## WDR45 – WD repeat domain phosphoinositide-interacting protein 4 in Homo sapiens [Q9Y484]

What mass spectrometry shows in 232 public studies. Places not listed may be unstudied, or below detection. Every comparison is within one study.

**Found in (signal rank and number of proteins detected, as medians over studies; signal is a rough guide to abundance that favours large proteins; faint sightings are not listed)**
- blastocyst	#490 of 5800 (1 study)
- germinal vesicle oocytes	#630 of 6000 (1 study)
- A549 cells (Homo sapiens with Influenza B virus)	#1000 of 5300 (1 study)
- skeletal muscle fibers	#1100 of 3200 (1 study)
- BT40 cells	#1300 of 4600 (1 study)
- A2780 cells	#1600 of 6100 (2 studies, 390 to 2800)
- HFFF-TERT fibroblasts (Homo sapiens with Human betaherpesvirus 5)	#2000 of 7800 (1 study)
- HFFF2 cells (Homo sapiens with Human betaherpesvirus 5)	#2100 of 6800 (1 study)
- blood	#1600 of 3400 (1 study)
- Hs 578T cells	#2300 of 5500 (1 study)
- cervical squamous cell carcinoma cells	#2600 of 6300 (1 study)
- stratum corneum	#2000 of 3500 (1 study)
- AsPC-1 cells	#2600 of 5300 (2 studies, 640 to 4500)
- OVSAHO cells	#2500 of 5000 (1 study)
- HaCaT cells (Homo sapiens with Human alphaherpesvirus 1)	#2900 of 6600 (1 study)
- articular chondrocytes	#3100 of 7200 (1 study)
- ES-2 cells	#2500 of 4800 (1 study)
- white matter	#3000 of 6900 (1 study)
- head and neck squamous cell carcinoma tumor	#3500 of 9200 (1 study)
- kidney	#3000 of 6400 (1 study)
- HFFF-TERT fibroblasts (Homo sapiens with human cytomegalovirus)	#3200 of 7300 (1 study)
- RPE1 cells	#2700 of 5100 (2 studies, 2200 to 3200)
- CaOV3 cells	#2700 of 5000 (1 study)
- brainstem	#2400 of 4000 (1 study)
- fibroblasts (Homo sapiens with human cytomegalovirus)	#3200 of 6600 (1 study)
- MRC-5 cells (Homo sapiens with Simian adenovirus Y25 with Severe acute respiratory syndrome coronavirus 2)	#3100 of 5900 (1 study)
- 1321N1 cells	#4200 of 11000 (1 study)
- MRC-5 cells	#3200 of 5900 (1 study)
- prefrontal cortex	#3800 of 8500 (1 study)
- cerebral cortex	#2800 of 4600 (2 studies, 2500 to 3100)
- HFFF2 cells	#3400 of 6700 (1 study)
- sperm	#3400 of 6800 (2 studies, 2300 to 4500)
- SH-SY5Y cells	#3900 of 8900 (6 studies, 3200 to 5400)
- NBL-S cells	#2600 of 3900 (1 study)
- skeletal muscle	#3000 of 5100 (1 study)
- hippocampus	#3100 of 5300 (1 study)
- pelvis bone marrow	#3200 of 5500 (1 study)
- temporal cortex	#3200 of 5300 (1 study)
- iPSC-derived dopaminergic neurons	#4100 of 8800 (1 study)
- MM.1S cells	#3600 of 6900 (4 studies, 2200 to 4800)
- dentate gyrus	#3100 of 4900 (1 study)
- U-87 MG cells	#3900 of 7900 (2 studies, 2800 to 5100)
- MDA-MB-231 cells	#3900 of 7700 (7 studies, 2100 to 5300)
- Ramos cells	#3700 of 6800 (1 study)
- substantia nigra	#3200 of 5200 (1 study)
- SW1463 cells	#4100 of 8600 (1 study)
- Huh7 cells	#4100 of 8200 (5 studies, 4000 to 5200)
- primary hepatocytes	#3300 of 5400 (2 studies, 2700 to 3900)
- U2OS cells	#4100 of 8000 (4 studies, 2200 to 5700)
- organotypic epidermis	#3700 of 6700 (1 study)
- KURAMOCHI cells	#3200 of 5100 (1 study)
- peripheral blood mononuclear cells	#3700 of 6300 (1 study)
- induced neurons	#4200 of 8100 (2 studies, 3500 to 4800)
- BT-549 cells	#3900 of 7000 (3 studies, 1700 to 4300)
- LS180 cells	#4900 of 11000 (1 study)
- CA1 region of hippocampus	#3400 of 5300 (1 study)
- lymphoma cell lines	#4500 of 9100 (1 study)
- cerebral organoids	#3500 of 5400 (1 study)
- D283 Med cells	#4700 of 9600 (1 study)
- LNCaP AI cells	#4000 of 6700 (1 study)
- dermal fibroblasts	#3800 of 6100 (4 studies, 3100 to 5000)
- vertebra bone marrow	#3600 of 5400 (1 study)
- melanoma cells	#4200 of 7400 (1 study)
- colorectal cancer organoids	#3900 of 6400 (1 study)
- LM2 cells	#4200 of 7400 (1 study)
- foreskin fibroblasts	#4200 of 7200 (1 study)
- renal proximal tubular epithelial cells (Homo sapiens with BK polyomavirus)	#4300 of 7500 (1 study)
- LS174T cells	#3800 of 6000 (1 study)
- K562 cells	#4200 of 7100 (7 studies, 3000 to 5200)
- MFM223 and MDA-MB-231 cells	#4100 of 6900 (1 study)
- BT-474 cells	#3900 of 6100 (3 studies, 1700 to 5200)
- A375 cells	#4500 of 8000 (4 studies, 3900 to 5400)
- A549 cells	#4300 of 7500 (10 studies, middle half 2800 to 4800)
- synovial membrane	#4200 of 7000 (1 study)
- intestinal organoid monolayers	#4000 of 6300 (1 study)
- embryonic stem cells	#4800 of 9000 (3 studies, 4700 to 5500)
- monocyte-derived macrophages	#3800 of 5800 (1 study)
- renal proximal tubular epithelial cells	#4400 of 7500 (1 study)
- cultured adipocytes	#3900 of 6000 (1 study)
- LX-2 cells	#4300 of 7300 (2 studies, 3900 to 4800)
- skin organoid epidermis	#4300 of 7100 (1 study)
- NB1 cells	#4600 of 8300 (2 studies, 4600 to 4700)
- hTERT RPE-1 cells	#4500 of 7800 (2 studies)
- SK-MEL-2 cells	#4100 of 6600 (1 study)
- HEK293 cells	#4500 of 7700 (14 studies, middle half 4100 to 4900)
- NCI-H2030 cells	#4000 of 6200 (1 study)
- HaCaT cells	#4600 of 8100 (2 studies, 3000 to 6200)
- NCI-H929 cells	#4800 of 8500 (1 study)
- kidney tubular epithelial cells	#5000 of 9200 (1 study)
- cardiac endothelial cells	#4800 of 8400 (1 study)
- MCF7 cells	#4500 of 7400 (4 studies, 2900 to 4600)
- Flp-In T-REx 293 cells	#4700 of 8300 (1 study)
- PC-3 cells	#4600 of 7900 (2 studies, 3800 to 5500)
- intestinal organoid monolayers (Homo sapiens with microbial community)	#4200 of 6300 (1 study)
- SUM159PT cells	#4200 of 6400 (1 study)
- CD8+ CAR-T cells	#4200 of 6400 (1 study)
- metastatic pancreatic ductal adenocarcinoma tumor	#4400 of 7000 (1 study)
- LS1034 cells	#4700 of 7900 (1 study)
- trophectoderm-like cells	#4900 of 8600 (1 study)
- T47D cells	#4100 of 5900 (3 studies, 1900 to 4400)
- 293T cells	#4600 of 7600 (1 study)
- 293T cells (Homo sapiens with Severe acute respiratory syndrome coronavirus 2)	#4700 of 7600 (1 study)
- fibroblasts	#4400 of 6800 (3 studies, 1200 to 4800)
- SW480 cells	#4800 of 7900 (5 studies, 3800 to 5800)
- SK-MEL-28 cells	#5600 of 11000 (1 study)
- HFFF-TERT fibroblasts	#4500 of 7000 (1 study)
- WM239A cells	#4600 of 7100 (1 study)
- MIA PaCa-2 cells	#4500 of 6800 (3 studies, 3100 to 5500)
- lung endothelial cells	#5000 of 8500 (1 study)
- HFFF-TERT fibroblasts (Homo sapiens with Vaccinia virus)	#4600 of 7200 (1 study)
- THP-1 cells	#4600 of 7100 (1 study)
- Merkel cell carcinoma xenograft tumor (Homo sapiens with Mus musculus)	#5700 of 11000 (1 study)
- placenta barrier model	#4600 of 7000 (1 study)
- mesangial cells	#4600 of 6800 (1 study)
- K029A cells	#4500 of 6600 (1 study)
- iPSC-derived astrocytes	#4600 of 6900 (2 studies, 4400 to 4800)
- kidney endothelial cells	#5100 of 8500 (1 study)
- EA.hy926 cells	#4900 of 7900 (2 studies, 4600 to 5200)
- MDA-MB-468 cells	#5800 of 11000 (1 study)
- PSN1 cells	#5300 of 8900 (1 study)
- fibroblasts (Homo sapiens with Murine respirovirus)	#4800 of 7300 (1 study)
- HMC3 cells	#5100 of 8200 (1 study)
- HEK293T cells	#4900 of 7600 (9 studies, middle half 4300 to 5300)
- Huh7 cells (Homo sapiens with Severe acute respiratory syndrome coronavirus 2)	#4900 of 7600 (1 study)
- Calu-3 cells (Homo sapiens with Severe acute respiratory syndrome coronavirus 2)	#4800 of 7400 (1 study)
- OPM-2 cells	#5100 of 8100 (1 study)
- breast	#4800 of 7300 (1 study)
- MV4-11 cells	#5100 of 8100 (2 studies, 4200 to 5900)
- mesenchymal stem cells	#4900 of 7500 (1 study)
- HT-29 cells	#5400 of 9100 (3 studies, 4400 to 6000)
- aortic endothelial cells	#5300 of 8600 (1 study)
- SK-MEL-147 cells	#5100 of 8000 (1 study)
- Flp-In 293 cells	#5000 of 7700 (1 study)
- HAP1 cells	#5300 of 8600 (3 studies, 4900 to 5500)
- SNU-C5 cells (Homo sapiens with Escherichia coli)	#5500 of 9100 (1 study)
- HUVEC	#5400 of 8900 (2 studies, 4800 to 6100)
- Huh7 cells (Homo sapiens with MERS coronavirus)	#4800 of 6900 (1 study)
- brain endothelial cells	#5300 of 8500 (1 study)
- NCI-H1975 cells	#5100 of 7900 (1 study)
- medulloblastoma	#5300 of 8200 (1 study)
- OCI-Ly1 cells	#5200 of 7900 (1 study)
- BLM cells	#5100 of 7700 (1 study)
- cultured cancer cells	#5300 of 8300 (1 study)
- NALM-6 cells	#5300 of 8100 (1 study)
- medulloblastoma tumor	#5300 of 8300 (1 study)
- blood outgrowth endothelial cells	#5300 of 8300 (1 study)
- leukemic stem/progenitor cells	#5200 of 7800 (1 study)
- embryoid bodies	#5000 of 7200 (1 study)
- SW620 cells	#5200 of 7900 (1 study)
- LNCaP cells	#5200 of 7700 (2 studies, 4300 to 6100)
- SNU-C5 cells	#5300 of 8000 (1 study)
- BT-20 cells	#5300 of 8100 (1 study)
- induced pluripotent stem cells	#5200 of 7800 (4 studies, 4900 to 5300)
- liver endothelial cells	#5400 of 8400 (1 study)
- RC-K8 cells	#5300 of 7800 (1 study)
- HepG2 cells	#5700 of 8900 (2 studies, 5300 to 6100)
- A431 cells	#5400 of 7900 (1 study)
- HCT116 cells	#5800 of 9000 (2 studies, 4800 to 6800)
- T-REx-293 cells	#5800 of 8900 (1 study)
- NCI-H660 cells	#6000 of 9500 (1 study)
- JJN-3 cells	#5700 of 8400 (1 study)
- glioma stem cells	#5800 of 8500 (2 studies, 4900 to 6700)
- DLD-1 cells	#6100 of 9300 (2 studies, 5900 to 6400)
- HEK293 Flp-In cells	#5900 of 8400 (1 study)
- prostate cancer cells	#6400 of 9600 (1 study)
- lung	#6700 of 9800 (2 studies, 5900 to 7600)

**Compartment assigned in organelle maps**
- cytosol	U2OS cells, NCI-H2009 cells, HEK293 cells, SGBS adipocytes, SGBS preadipocytes

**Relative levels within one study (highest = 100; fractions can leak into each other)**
- MDA-MB-157 cells 100, T47D cells 96, BT-20 cells 82, SUM149PT cells 81, down to HCC38 cells 40
- MDA-MB-453 cells 100, MDA-MB-231 cells 93, BT-549 cells 80, HCC2157 cells 78, down to HCC1937 cells 47
- PLC/PRF/5 cells 100, SNU-182 cells 50, HuH-1 cells 46, HLF cells 40, down to HepG2 cells 15
- OVSAHO cells 100, CaOV3 cells 83, ES-2 cells 82, A2780 cells 68, down to SK-OV-3 cells 39

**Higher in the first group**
- covalent PIN1 inhibitor CL41 vs DMSO — cultured human cells — 2.2x (n=2)
- covalent PIN1 inhibitor CL71 vs DMSO — cultured human cells — 1.8x (n=2)
- covalent PIN1 inhibitor CL74 vs DMSO — cultured human cells — 1.3x (n=2)
- Torin vs DMSO — cultured human cells (FamC set) — 1.4x (n=4)
- Torin plus ATR inhibitor vs Torin alone — cultured human cells (FamC set) — 1.4x (n=4)
- auxin-induced UPF1 depletion (15 h) vs DMSO — human HCT116 cells with auxin-inducible degron-tagged UPF1 — 1.7x (n=5)
- auxin-induced UPF1 depletion (18 h) vs DMSO — human HCT116 cells with auxin-inducible degron-tagged UPF1 — 2x (n=5)
- auxin-induced UPF1 depletion (24 h) vs DMSO — human HCT116 cells with auxin-inducible degron-tagged UPF1 — 1.7x (n=4)
- PHD2 and GSTP1 double knockout vs control — human HT29 colorectal cancer cells — 1.9x (n=3)
- ATG12 knockout vs wild type — day-12 induced neurons derived from human H9 embryonic stem cells — 1.5x (n=4)
- ATG12 knockout vs wild type — human H9 embryonic stem cell-derived induced neurons at day 20 of differentiation — 1.5x (n=4)
- day 7 of neuronal induction vs undifferentiated iPSCs — human iPSC-derived cells carrying doxycycline-inducible NGN2, cultured feeder-free — 2.1x (n=3)
- day 14 of neuronal induction vs undifferentiated iPSCs — human iPSC-derived cells carrying doxycycline-inducible NGN2, cultured feeder-free — 2x (n=3)
- pro-fibrotic conditions (no bFGF, higher seeding density) vs control (bFGF) — decellularized extracellular matrix deposited by iPSC-derived cardiac fibroblasts — 3.6x (n=3)
- day 7 of neuronal differentiation vs undifferentiated iPSCs — human KOLF2.1J iPSCs differentiated into neurons in culture — 1.9x (n=5)
- day 10 of neuronal differentiation vs undifferentiated iPSCs — human KOLF2.1J iPSCs differentiated into neurons in culture — 2x (n=5)
- day 14 of neuronal differentiation vs undifferentiated iPSCs — human KOLF2.1J iPSCs differentiated into neurons in culture — 2.5x (n=5)
- day 21 of neuronal differentiation vs undifferentiated iPSCs — human KOLF2.1J iPSCs differentiated into neurons in culture — 2.3x (n=5)
- day 28 of neuronal differentiation vs undifferentiated iPSCs — human KOLF2.1J iPSCs differentiated into neurons in culture — 2.8x (n=5)
- chronic BRAF-inhibitor resistant vs parental, both DMSO-treated — human K029A melanoma cells — 1.4x (n=3)
- imatinib-resistant ImR vs parental K562, both drug-free — human K562 chronic myeloid leukemia cells and their imatinib-resistant derivative ImR — 1.6x (n=4)
- long-term estrogen deprivation vs parental regular medium — human MCF7 breast cancer cells — 1.7x (n=3)
- palbociclib (7 days) vs DMSO, in serum-containing medium — human MDA-MB-231 breast cancer cells — 1.3x (n=2)
- IFN-γ (48 h) vs no IFN-γ, both with negative control siRNA — human NCI-H1944 lung adenocarcinoma cells — 1.7x (n=3)
- IFN-γ (48 h) vs no IFN-γ, both with PTP4A1 siRNA — human NCI-H1944 lung adenocarcinoma cells — 1.4x (n=3)
- 5 uM brequinar (7 days) vs DMSO — human PaTu-8902 pancreatic cancer cells — 1.3x (n=3)
- day 18 vs day 0 of neuronal induction, 2D culture — human ReNcell neural stem cells differentiated into neurons — 1.3x (n=2)
- prostratin vs untreated — human U937 promonocytic cells — 1.4x (n=3)
- DON plus prostratin vs untreated — human U937 promonocytic cells — 1.3x (n=3)

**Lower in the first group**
- CR-1-31-B (10 nM, 36 h) vs DMSO — human A375 melanoma cells — 2.1x (n=4)
- CR-1-31-B (10 nM, 36 h) vs DMSO — BRAF-inhibitor-resistant human A375R melanoma cells selected with PLX4032 — 2.6x (n=4)
- DZNep vs vehicle, SARS-CoV-2 infected — primary normal human bronchial epithelial cells (NHBE) grown in culture — 1.6x (n=6)
- DMAG-17 (3 days) vs untreated — proliferative early-passage human IMR90 lung fibroblasts — 1.9x (n=3)
- day 2 vs day 0 of neuronal differentiation — H9 human embryonic stem cells differentiating into induced neurons by NGN2 induction — 1.3x (n=2)
- day 4 vs day 0 of neuronal differentiation — H9 human embryonic stem cells differentiating into induced neurons by NGN2 induction — 1.4x (n=2)
- day 6 vs day 0 of neuronal differentiation — H9 human embryonic stem cells differentiating into induced neurons by NGN2 induction — 1.4x (n=2)
- day 10 vs day 0 of neuronal differentiation — H9 human embryonic stem cells differentiating into induced neurons by NGN2 induction — 1.3x (n=2)
- day 12 vs day 0 of neuronal differentiation — H9 human embryonic stem cells differentiating into induced neurons by NGN2 induction — 1.3x (n=2)
- iPSC 201B7 vs parental dermal fibroblasts — human induced pluripotent stem cells 201B7 vs human dermal fibroblasts HDF1388 in culture — 2x (n=3)
- day 60 vs day 5 of maturation, cTnC D65A mutant — human iPSC-derived cardiomyocytes — quantified only in D65A day 5 (n=3)
- day 7 of differentiation vs day 0 iPSCs — human Ff-I01 iPSCs differentiated into hepatocyte-like cells in 2D culture — 2x (n=3)
- day 9 of differentiation vs day 0 iPSCs — human Ff-I01 iPSCs differentiated into hepatocyte-like cells in 2D culture — 2.6x (n=3)
- day 11 of differentiation vs day 0 iPSCs — human Ff-I01 iPSCs differentiated into hepatocyte-like cells in 2D culture — 2.9x (n=3)
- day 13 of differentiation vs day 0 iPSCs — human Ff-I01 iPSCs differentiated into hepatocyte-like cells in 2D culture — 2x (n=3)
- PMA vs untreated, in SNORD98-inactivated cells — human K562 cells with SNORD98 gene inactivated — quantified only in SNORD98 KO untreated (n=4)
- CASP3 shRNA vs scrambled shRNA, 3 days after transduction — human MDA-MB-231 breast cancer cells — 1.4x (n=2)
- PRLX-93936 (500 nM, 10 h) vs DMSO — human PANC-1 pancreatic cancer cells — 1.5x (n=3)
- FT671 vs DMSO, undifferentiated — human SH-SY5Y neuroblastoma cells — 1.6x (n=3)
- differentiation for 10 days vs undifferentiated, wild type — human SH-SY5Y neuroblastoma cells — 1.7x (n=3)

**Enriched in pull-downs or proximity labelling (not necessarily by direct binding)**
- FLAG-RSK3 pull-down vs empty FLAG vector pull-down — anti-FLAG pull-downs from human 293GP cells — quantified only in FLAG-RSK3 (n=3)
- biotin labeling vs no biotin, both after bafilomycin A1 pretreatment — streptavidin pull-downs from human cells expressing miniTurbo-OPTN-GFP — 4.7x (n=4)
- BirA*-FLAG-HDLBP induced (doxycycline) vs uninduced, both with biotin — streptavidin pull-downs of biotinylated proteins from human HEK293 Flp-In T-REx cells carrying BirA*-FLAG-HDLBP — quantified only in HDLBP BioID (n=2)
- APEX2-ULK1 vs APEX2 alone, both with non-targeting siRNA — APEX2 proximity-labelling streptavidin pull-downs from human HEK293 Flp-In T-REx cells — 3.3x (n=3)
- FLAG-GABARAPL1 pull-down vs control — anti-FLAG pull-downs from human HEK293T cells — quantified only in GABARAPL1 WT (n=2)
- PSMA4-BirA* pull-down vs BirA* alone — streptavidin pull-downs from human HEK293T (Flp-In T-REx 293) cells with tetracycline-induced expression of the biotin ligase BirA*, grown with biotin — 3.3x (n=4)
- PSMC2-BirA* pull-down vs BirA* alone — streptavidin pull-downs from human HEK293T (Flp-In T-REx 293) cells with tetracycline-induced expression of the biotin ligase BirA*, grown with biotin — 11x (n=4)
- APEX2-ULK1 wild type vs APEX2 alone, both tethered to mitochondria — APEX2 proximity-labelling streptavidin pull-downs from human U2OS Flp-In T-REx cells expressing mitochondria-anchored FRB-FIS1 — 3.2x (n=3)

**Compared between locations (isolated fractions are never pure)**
- late vs early endosomes, infected without amphotericin B — Homo sapiens A549 cells — 2.7x higher (n=3)
- nucleus vs cytosol, resting cells — Homo sapiens CD4+ T cells — 5x lower (n=3)
- membrane/organelle fraction vs cytosol, resting cells — Homo sapiens CD4+ T cells — 2.4x lower (n=3)
- foreskin fibroblasts vs H9 embryonic stem cells — Homo sapiens — 1.6x higher (n=3)
- KURAMOCHI vs OVSAHO cells — Homo sapiens — 1.8x lower (n=6)
- KURAMOCHI vs CAOV3 cells — Homo sapiens — 1.5x lower (n=6)